ITGA7 (Integrin subunit alpha 7) in Bos taurus [E1BGA0]

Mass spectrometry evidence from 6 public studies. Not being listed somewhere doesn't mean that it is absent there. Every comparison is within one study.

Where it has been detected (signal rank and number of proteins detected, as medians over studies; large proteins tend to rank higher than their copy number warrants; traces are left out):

  granulosa cells | no. 2200 of 4100 (1 study)
  arcuate nucleus | no. 2600 of 4300 (1 study)
  myoblasts | no. 3000 of 4800 (1 study)
  kidney | no. 3500 of 5200 (1 study)

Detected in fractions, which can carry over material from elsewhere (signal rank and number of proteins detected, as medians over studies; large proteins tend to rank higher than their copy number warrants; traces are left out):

  oviduct, decellularized extracellular matrix | no. 320 of 2500 (1 study)
  ovarian medulla, decellularized extracellular matrix | no. 320 of 2200 (1 study)
  endometrium, decellularized extracellular matrix | no. 450 of 1900 (1 study)
  heart, mitochondria | no. 920 of 3500 (1 study)

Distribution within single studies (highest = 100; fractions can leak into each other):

  ovarian medulla decellularized extracellular matrix 100, oviduct decellularized extracellular matrix 77, endometrium decellularized extracellular matrix 52, ovarian cortex decellularized extracellular matrix 24

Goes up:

  conventional differentiation medium vs undifferentiated myoblasts in myoblast medium [primary bovine myoblast lines derived from skeletal muscle and expanded in culture]: 2.1-fold (n=2)

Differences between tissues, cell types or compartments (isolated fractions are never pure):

  ovarian cortex vs ovarian medulla [Bos taurus decellularized extracellular matrix]: 3.4-fold lower (n=10)